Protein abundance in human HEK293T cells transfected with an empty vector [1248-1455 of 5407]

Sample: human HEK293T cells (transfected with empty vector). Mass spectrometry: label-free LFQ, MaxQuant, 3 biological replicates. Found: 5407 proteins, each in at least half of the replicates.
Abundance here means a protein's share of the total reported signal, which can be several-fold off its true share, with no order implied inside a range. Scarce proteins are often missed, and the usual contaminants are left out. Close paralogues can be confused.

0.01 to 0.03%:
gene	name
AGK	Acylglycerol kinase, mitochondrial
AGPS	Alkyldihydroxyacetonephosphate synthase, peroxisomal
AIP	AH receptor-interacting protein
AKAP12	A-kinase anchor protein 12
ALCAM	CD166 antigen
ALDH2	Aldehyde dehydrogenase, mitochondrial
AP1B1	AP-1 complex subunit beta-1
AP1G1	AP-1 complex subunit gamma-1
AP2A2	AP-2 complex subunit alpha-2
AP3B1	AP-3 complex subunit beta-1
ARPC1A	Actin-related protein 2/3 complex subunit 1A
ARPC3	Actin-related protein 2/3 complex subunit 3
ARPP19	cAMP-regulated phosphoprotein 19
ASCC3	Activating signal cointegrator 1 complex subunit 3
ATP6V1A	V-type proton ATPase catalytic subunit A
ATXN2L	Ataxin-2-like protein
BAX	Apoptosis regulator BAX
BYSL	Bystin
CARM1	Histone-arginine methyltransferase CARM1
CCDC12	Coiled-coil domain-containing protein 12
CCDC47	PAT complex subunit CCDC47
CCDC86	Coiled-coil domain-containing protein 86
CDC45	Cell division control protein 45 homolog
CENPV	Centromere protein V
CFL2	Cofilin-2
CHERP	Calcium homeostasis endoplasmic reticulum protein
CHLSN	Protein cholesin
CHMP4A	Charged multivesicular body protein 4a
CHMP5	Charged multivesicular body protein 5
CIAPIN1	Anamorsin
CLINT1	Clathrin interactor 1
COA3	Cytochrome c oxidase assembly factor 3 homolog, mitochondrial
COA6	Cytochrome c oxidase assembly factor 6 homolog
COPG2	Coatomer subunit gamma-2
COPS3	COP9 signalosome complex subunit 3
COPS7B	COP9 signalosome complex subunit 7b
COX6C	Cytochrome c oxidase subunit 6C
COX7A2	Cytochrome c oxidase subunit 7A2, mitochondrial
CPNE1	Copine-1
CSTF2	Cleavage stimulation factor subunit 2
CSTF2T	Cleavage stimulation factor subunit 2 tau variant
CTBP2	C-terminal-binding protein 2
CTCF	Transcriptional repressor CTCF
CUL1	Cullin-1
DCXR	L-xylulose reductase
DDX46	Probable ATP-dependent RNA helicase DDX46
DHCR24	Delta(24)-sterol reductase
DHCR7	7-dehydrocholesterol reductase
DIS3	Exosome complex exonuclease RRP44
DNAJB1	DnaJ homolog subfamily B member 1
DNAJB11	DnaJ homolog subfamily B member 11
DPP3	Dipeptidyl peptidase 3
DPY30	Protein dpy-30 homolog
DR1	Protein Dr1
DYNLRB1	Dynein light chain roadblock-type 1
EIF2A	Eukaryotic translation initiation factor 2A
EIF2B1	Translation initiation factor eIF2B subunit alpha
ERLIN2	Erlin-2
EXOC5	Exocyst complex component 5
EXOSC6	Exosome complex component MTR3
FTO	Alpha-ketoglutarate-dependent dioxygenase FTO
FXR1	RNA-binding protein FXR1
G6PD	Glucose-6-phosphate 1-dehydrogenase
GALK1	Galactokinase
GCN1	Stalled ribosome sensor GCN1
GEMIN5	Gem-associated protein 5
GIT1	ARF GTPase-activating protein GIT1
GLRX5	Glutaredoxin-related protein 5, mitochondrial
GMPPA	Mannose-1-phosphate guanylyltransferase regulatory subunit alpha
GSR	Glutathione reductase, mitochondrial
GSTM2	Glutathione S-transferase Mu 2
GTPBP1	GTP-binding protein 1
GTPBP4	GTP-binding protein 4
HDDC2	5'-deoxynucleotidase HDDC2
HM13	Signal peptide peptidase
HMBS	Porphobilinogen deaminase
IDH2	Isocitrate dehydrogenase [NADP], mitochondrial
IDH3B	Isocitrate dehydrogenase [NAD] subunit beta, mitochondrial
IDH3G	Isocitrate dehydrogenase [NAD] subunit gamma, mitochondrial
IRS4	Insulin receptor substrate 4
ITPA	Inosine triphosphate pyrophosphatase
KCTD12	BTB/POZ domain-containing protein KCTD12
LACTB2	Endoribonuclease LACTB2
LRRC40	Leucine-rich repeat-containing protein 40
LSM5	U6 snRNA-associated Sm-like protein LSm5
M6PR	Cation-dependent mannose-6-phosphate receptor
MAGED2	Melanoma-associated antigen D2
MBLAC2	Acyl-coenzyme A thioesterase MBLAC2
MCFD2	Multiple coagulation factor deficiency protein 2
MIX23	Protein MIX23
MRPL37	Large ribosomal subunit protein mL37
MRPS6	Small ribosomal subunit protein bS6m
MSI1	RNA-binding protein Musashi homolog 1
MT-ATP6	ATP synthase F(0) complex subunit a
MTA2	Metastasis-associated protein MTA2
MTARC1	Mitochondrial amidoxime-reducing component 1
MYO19	Unconventional myosin-XIX
NAT10	RNA cytidine acetyltransferase
NCKAP1	Nck-associated protein 1
NDUFA4	Cytochrome c oxidase subunit NDUFA4
NDUFA5	NADH dehydrogenase [ubiquinone] 1 alpha subcomplex subunit 5
NDUFA7	NADH dehydrogenase [ubiquinone] 1 alpha subcomplex subunit 7
NDUFS2	NADH dehydrogenase [ubiquinone] iron-sulfur protein 2, mitochondrial
NHP2	H/ACA ribonucleoprotein complex subunit 2
NIFK	MKI67 FHA domain-interacting nucleolar phosphoprotein
NIPSNAP1	Protein NipSnap homolog 1
NIT2	Omega-amidase NIT2
NOC3L	Nucleolar complex protein 3 homolog
NSF	Vesicle-fusing ATPase
NSUN2	RNA cytosine C(5)-methyltransferase NSUN2
NUCB2	Nucleobindin-2
NUDT2	Bis(5'-nucleosyl)-tetraphosphatase [asymmetrical]
NUP153	Nuclear pore complex protein Nup153
NUP160	Nuclear pore complex protein Nup160
NUP50	Nuclear pore complex protein Nup50
OSBPL11	Oxysterol-binding protein-related protein 11
PAFAH1B3	Platelet-activating factor acetylhydrolase IB subunit alpha1
PATL1	Protein PAT1 homolog 1
PAXIP1	PAX-interacting protein 1
PDAP1	28 kDa heat- and acid-stable phosphoprotein
PEPD	Xaa-Pro dipeptidase
PFKFB2	6-phosphofructo-2-kinase/fructose-2,6-bisphosphatase 2
PICALM	Phosphatidylinositol-binding clathrin assembly protein
PIK3C2A	Phosphatidylinositol 4-phosphate 3-kinase C2 domain-containing subunit alpha
PLPBP	Pyridoxal phosphate homeostasis protein
PM20D2	Xaa-Arg dipeptidase
PMPCA	Mitochondrial-processing peptidase subunit alpha
POLE3	DNA polymerase epsilon subunit 3
POLR2H	DNA-directed RNA polymerases I, II, and III subunit RPABC3
POM121C	Nuclear envelope pore membrane protein POM 121C
POR	NADPH--cytochrome P450 reductase
PPID	Peptidyl-prolyl cis-trans isomerase D
PPIH	Peptidyl-prolyl cis-trans isomerase H
PRCP	Lysosomal Pro-X carboxypeptidase
PRKAG1	5'-AMP-activated protein kinase subunit gamma-1
PRPF6	Pre-mRNA-processing factor 6
PRPSAP2	Phosphoribosyl pyrophosphate synthase-associated protein 2
PSMD9	26S proteasome non-ATPase regulatory subunit 9
PTMS	Parathymosin
QKI	KH domain-containing RNA-binding protein QKI
RAB21	Ras-related protein Rab-21
RAB35	Ras-related protein Rab-35
RAB8A	Ras-related protein Rab-8A
RALY	RNA-binding protein Raly
RBFOX2/RBFOX1	RNA binding protein fox-1 homolog 2
RBM12	RNA-binding protein 12
RBM12B	RNA-binding protein 12B
RBM28	RNA-binding protein 28
RFC4	Replication factor C subunit 4
RPF2	Ribosome production factor 2 homolog
RPP30	Ribonuclease P protein subunit p30
RPRD1B	Regulation of nuclear pre-mRNA domain-containing protein 1B
RPS6KA3	Ribosomal protein S6 kinase alpha-3
RRS1	Ribosome biogenesis regulatory protein homolog
SCAF4	SR-related and CTD-associated factor 4
SCAMP1	Secretory carrier-associated membrane protein 1
SCAMP2	Secretory carrier-associated membrane protein 2
SCRN1	Secernin-1
SEC16A	Protein transport protein Sec16A
SEC63	Translocation protein SEC63 homolog
SEPTIN9	Septin-9
SH3GL1	Endophilin-A2
SIN3A	Paired amphipathic helix protein Sin3a
SLC7A1	High affinity cationic amino acid transporter 1
SMARCA5	SWI/SNF-related matrix-associated actin-dependent regulator of chromatin subfamily A member 5
SMNDC1	Survival of motor neuron-related-splicing factor 30
SMS	Spermine synthase
SNW1	SNW domain-containing protein 1
SNX12	Sorting nexin-12
SON	Protein SON
SP1	Transcription factor Sp1
SPEN	Msx2-interacting protein
SPIN1	Spindlin-1
SRP54	Signal recognition particle subunit SRP54
SRP68	Signal recognition particle subunit SRP68
SRSF12	Serine/arginine-rich splicing factor 12
STAG2	Cohesin subunit SA-2
STX12	Syntaxin-12
SUCLG2	Succinate--CoA ligase [GDP-forming] subunit beta, mitochondrial
TBCE	Tubulin-specific chaperone E
TCEA1	Transcription elongation factor A protein 1
TCERG1	Transcription elongation regulator 1
TES	Testin
TFRC	Transferrin receptor protein 1
THUMPD1	THUMP domain-containing protein 1
TIMM44	Mitochondrial import inner membrane translocase subunit TIM44
TMED5	Transmembrane emp24 domain-containing protein 5
TOMM34	Mitochondrial import receptor subunit TOM34
TSFM	Elongation factor Ts, mitochondrial
TSNAX	Translin-associated protein X
TSPO	Translocator protein
TST	Thiosulfate sulfurtransferase
TUT4	Terminal uridylyltransferase 4
TYW5	tRNA wybutosine-synthesizing protein 5
UBA3	NEDD8-activating enzyme E1 catalytic subunit
UBR5	E3 ubiquitin-protein ligase UBR5
UBTF	Nucleolar transcription factor 1
UCHL5	Ubiquitin carboxyl-terminal hydrolase isozyme L5
UQCR10	Cytochrome b-c1 complex subunit 9
USP10	Ubiquitin carboxyl-terminal hydrolase 10
USP39	Ubiquitin carboxyl-terminal hydrolase 39
UTP18	U3 small nucleolar RNA-associated protein 18 homolog
VPS25	Vacuolar protein-sorting-associated protein 25
WDR18	WD repeat-containing protein 18
WDR82	WD repeat-containing protein 82
ZNF438	Zinc finger protein 438
ZNF598	E3 ubiquitin-protein ligase ZNF598
ZNRD2	Protein ZNRD2